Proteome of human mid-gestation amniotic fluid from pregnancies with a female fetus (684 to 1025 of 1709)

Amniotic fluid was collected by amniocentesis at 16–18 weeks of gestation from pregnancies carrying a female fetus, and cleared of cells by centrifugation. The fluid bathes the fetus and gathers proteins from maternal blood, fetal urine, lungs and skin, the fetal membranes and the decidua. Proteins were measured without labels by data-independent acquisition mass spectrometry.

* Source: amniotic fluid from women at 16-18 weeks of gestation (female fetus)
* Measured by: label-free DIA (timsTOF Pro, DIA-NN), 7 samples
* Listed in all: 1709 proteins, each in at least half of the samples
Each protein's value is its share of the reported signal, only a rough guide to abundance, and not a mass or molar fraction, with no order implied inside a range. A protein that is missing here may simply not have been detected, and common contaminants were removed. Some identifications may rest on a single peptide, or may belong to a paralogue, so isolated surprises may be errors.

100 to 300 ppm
* ADAMTSL4 [Q6UY14]
* AHNAK [Q09666]
* ALCAM [Q13740]
* ANGPTL6 [Q8NI99]
* ASCC3 [Q8N3C0]
* BLMH [Q13867]
* C1QB [P02746]
* CAPZA2 [P47755]
* CCN3 [P48745]
* CNTN6 [Q9UQ52]
* CST2 [P09228]
* DDR1 [Q08345]
* EGFLAM [Q63HQ2]
* EMILIN2 [Q9BXX0]
* ERAP1 [Q9NZ08]
* EVPL [Q92817]
* FREM2 [Q5SZK8]
* GAS6 [Q14393]
* GGH [Q92820]
* GPRC5A [Q8NFJ5]
* GPRC5B [Q9NZH0]
* GRB2 [P62993]
* HEXB [P07686]
* HSP90AB1 [P08238]
* HTRA3 [P83110]
* IGHV1-2 [P23083]
* IGHV1-3 [A0A0C4DH29]
* IGLC7 [A0M8Q6]
* IGLV5-45 [A0A087WSX0]
* IL1R1 [P14778]
* LCN15 [Q6UWW0]
* LRP1 [Q07954]
* MADCAM1 [Q13477]
* MFGE8 [Q08431]
* NECTIN3 [Q9NQS3]
* NENF [Q9UMX5]
* OBP2A [Q9NY56]
* OLFML2A [Q68BL7]
* OSMR [Q99650]
* PAK6 [Q9NQU5]
* PDIA6 [Q15084]
* PEPD [P12955]
* PHGDH [O43175]
* PIBF1 [Q8WXW3]
* PRND [Q9UKY0]
* PTPRF [P10586]
* PZP [P20742]
* RAB11A [P62491]
* RPS15A [P62244]
* S100A4 [P26447]
* SEPTIN2 [Q15019]
* SERPINB13 [Q9UIV8]
* SLC2A1 [P11166]
* SLC6A19 [Q695T7]
* SPINK5 [Q9NQ38]
* SRI [P30626]
* SSC5D [A1L4H1]
* STC1 [P52823]
* SVEP1 [Q4LDE5]
* TGOLN2 [O43493]
* TMEM132A [Q24JP5]
* TRAP1 [Q12931]
* TWSG1 [Q9GZX9]
* UBE2L3 [P68036]
* VMO1 [Q7Z5L0]
* VNN1 [O95497]
* YWHAQ [P27348]

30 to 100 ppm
* ABCA1 [O95477]
* ABHD14B [Q96IU4]
* ACP3 [P15309]
* ACTR2 [P61160]
* ADAM10 [O14672]
* ADAMTS5 [Q9UNA0]
* ADGRG1 [Q9Y653]
* ADGRL2 [O95490]
* ADIPOQ [Q15848]
* AGA [P20933]
* AKR1B1 [P15121]
* AKR1E2 [Q96JD6]
* ALDH1A1 [P00352]
* ALPI [P09923]
* ANKS4B [Q8N8V4]
* ANXA11 [P50995]
* AP2B1 [P63010]
* APOL1 [O14791]
* APOM [O95445]
* ARPC2 [O15144]
* ARPC4 [P59998]
* ARRDC1 [Q8N5I2]
* ASAH1 [Q13510]
* ASAH2 [Q9NR71]
* ASS1 [P00966]
* ATP2B2 [Q01814]
* ATP2B4 [P23634]
* ATP5F1B [P06576]
* B3GNT2 [Q9NY97]
* B3GNT3 [Q9Y2A9]
* BDH2 [Q9BUT1]
* BGN [P21810]
* BMP1 [P13497]
* BPNT1 [O95861]
* BSG [P35613]
* BTN2A2 [Q8WVV5]
* CADM4 [Q8NFZ8]
* CALD1 [Q05682]
* CAND1 [Q86VP6]
* CANX [P27824]
* CBR1 [P16152]
* CCT4 [P50991]
* CCT8 [P50990]
* CD46 [P15529]
* CD84 [Q9UIB8]
* CDH6 [P55285]
* CEACAM6 [P40199]
* CHMP4B [Q9H444]
* CILP [O75339]
* CLDN1 [O95832]
* CLIC4 [Q9Y696]
* CLTC [Q00610]
* CNDP2 [Q96KP4]
* CNTN1 [Q12860]
* COL21A1 [Q96P44]
* COL7A1 [Q02388]
* CPE [P16870]
* CPNE3 [O75131]
* CPPED1 [Q9BRF8]
* CPQ [Q9Y646]
* CPXM2 [Q8N436]
* CPZ [Q66K79]
* CRTAC1 [Q9NQ79]
* CRYZ [Q08257]
* CTSC [P53634]
* CUBN [O60494]
* CYRIB [Q9NUQ9]
* DCHS1 [Q96JQ0]
* DDAH1 [O94760]
* DDAH2 [O95865]
* DES [P17661]
* DNASE1 [P24855]
* DPP3 [Q9NY33]
* DSG3 [P32926]
* ECI1 [P42126]
* EEF2 [P13639]
* EFHD2 [Q96C19]
* EFNB2 [P52799]
* EPHB3 [P54753]
* EPS8 [Q12929]
* ERVH48-1 [M5A8F1]
* ERVMER34-1 [Q9H9K5]
* EWSR1 [Q01844]
* EXT2 [Q93063]
* F13B [P05160]
* F9 [P00740]
* FABP5 [Q01469]
* FAH [P16930]
* FAP [Q12884]
* FAT4 [Q6V0I7]
* FBP1 [P09467]
* FLNC [Q14315]
* GALM [Q96C23]
* GALNT1 [Q10472]
* GALNT6 [Q8NCL4]
* GALNT7 [Q86SF2]
* GANAB [Q14697]
* GBA1 [P04062]
* GDA [Q9Y2T3]
* GIPC2 [Q8TF65]
* GLIPR2 [Q9H4G4]
* GLOD4 [Q9HC38]
* GNA13 [Q14344]
* GNAQ [P50148]
* GNS [P15586]
* GOT1 [P17174]
* GPC1 [P35052]
* GPC3 [P51654]
* GPLD1 [P80108]
* GSTM3 [P21266]
* H1-5 [P16401]
* H2AC21 [Q8IUE6]
* H2BC12 [O60814]
* HAPLN4 [Q86UW8]
* HEXA [P06865]
* HGF [P14210]
* HGFAC [Q04756]
* HMCN1 [Q96RW7]
* HNRNPC [P07910]
* HNRNPH1 [P31943]
* HSPA2 [P54652]
* HYDIN [Q4G0P3]
* ICAM2 [P13598]
* IDH1 [O75874]
* IGHV3-35 [A0A0C4DH35]
* IGHV4-4 [A0A075B6R2]
* IGKV1-8 [A0A0C4DH67]
* IGLV3-19 [P01714]
* IL1RN [P18510]
* IQGAP1 [P46940]
* IVL [P07476]
* JAM3 [Q9BX67]
* JAML [Q86YT9]
* KCTD12 [Q96CX2]
* KIRREL1 [Q96J84]
* KLK10 [O43240]
* KLK11 [Q9UBX7]
* KTN1 [Q86UP2]
* LAMC3 [Q9Y6N6]
* LASP1 [Q14847]
* LAYN [Q6UX15]
* LCT [P09848]
* LEPR [P48357]
* LGALS7 [P47929]
* LIPA [P38571]
* LMNB2 [Q03252]
* LOXL2 [Q9Y4K0]
* LTBP4 [Q8N2S1]
* LY6G6C [O95867]
* MANBA [O00462]
* MATN3 [O15232]
* MEGF6 [O75095]
* MEGF8 [Q7Z7M0]
* MGAM [O43451]
* MMP23B [O75900]
* MMRN1 [Q13201]
* MUC2 [Q02817]
* MUC4 [Q99102]
* MYH14 [Q7Z406]
* MYL12B [O14950]
* MYO1D [O94832]
* MYO6 [Q9UM54]
* MYO7B [Q6PIF6]
* NAALAD2 [Q9Y3Q0]
* NAXE [Q8NCW5]
* NCAM1 [P13591]
* NCCRP1 [Q6ZVX7]
* NECTIN1 [Q15223]
* NECTIN4 [Q96NY8]
* NEGR1 [Q7Z3B1]
* NME1 [P15531]
* NOP2 [P46087]
* NPEPPS [P55786]
* NSF [P46459]
* NUDC [Q9Y266]
* NUDT5 [Q9UKK9]
* OAF [Q86UD1]
* P0DOX7 Immunoglobulin kappa light chain
* P3H1 [Q32P28]
* PAFAH1B1 [P43034]
* PAK1 [Q13153]
* PARD3B [Q8TEW8]
* PBK [Q96KB5]
* PCBP1 [Q15365]
* PCDH1 [Q08174]
* PCDH12 [Q9NPG4]
* PCMT1 [P22061]
* PDIA4 [P13667]
* PGM1 [P36871]
* PLCB3 [Q01970]
* PLCH1 [Q4KWH8]
* PLD3 [Q8IV08]
* PLIN3 [O60664]
* PNP [P00491]
* PPIB [P23284]
* PPIC [P45877]
* PRAMEF12 [O95522]
* PRIM1 [P49642]
* PRNP [P04156]
* PROM1 [O43490]
* PRTN3 [P24158]
* PSAP [P07602]
* PSG11 [Q9UQ72]
* PSG9 [Q00887]
* PSMA5 [P28066]
* PSME1 [Q06323]
* PTBP1 [P26599]
* PTMA [P06454]
* PTPRJ [Q12913]
* PTPRS [Q13332]
* PUDP [Q08623]
* PYGL [P06737]
* QPRT [Q15274]
* RAB5C [P51148]
* RALA [P11233]
* RAN [P62826]
* RBP1 [P09455]
* RHOC [P08134]
* RMDN3 [Q96TC7]
* RNASE4 [P34096]
* RNASET2 [O00584]
* RPS18 [P62269]
* RPS3A [P61247]
* RPS6KA3 [P51812]
* RPSA [P08865]
* RRAS2 [P62070]
* RTN4R [Q9BZR6]
* S100A10 [P60903]
* SCARB1 [Q8WTV0]
* SDC4 [P31431]
* SDCBP2 [Q9H190]
* SDF4 [Q9BRK5]
* SELENBP1 [Q13228]
* SERPINA10 [Q9UK55]
* SERPINB10 [P48595]
* SERPINB5 [P36952]
* SERPINB9 [P50453]
* SERPINI1 [Q99574]
* SEZ6L2 [Q6UXD5]
* SFRP1 [Q8N474]
* SIGLEC5 [O15389]
* SLC13A2 [Q13183]
* SLC2A3 [P11169]
* SLC3A2 [P08195]
* SPARCL1 [Q14515]
* SPTAN1 [Q13813]
* SPTBN1 [Q01082]
* SRC [P12931]
* SRPX [P78539]
* ST6GALNAC1 [Q9NSC7]
* STARD10 [Q9Y365]
* STX3 [Q13277]
* STXBP2 [Q15833]
* TAGLN2 [P37802]
* TBCA [O75347]
* TCN1 [P20061]
* TES [Q9UGI8]
* TFRC [P02786]
* THBS2 [P35442]
* TKFC [Q3LXA3]
* TLL2 [Q9Y6L7]
* TMBIM1 [Q969X1]
* TMOD3 [Q9NYL9]
* TMPRSS11B [Q86T26]
* TSG101 [Q99816]
* TYMP [P19971]
* UBA1 [P22314]
* UBE2N [P61088]
* UBE2V1 [Q13404]
* UFM1 [P61960]
* UGDH [O60701]
* UPK2 [O00526]
* VCP [P55072]
* WARS1 [P23381]
* WNT5B [Q9H1J7]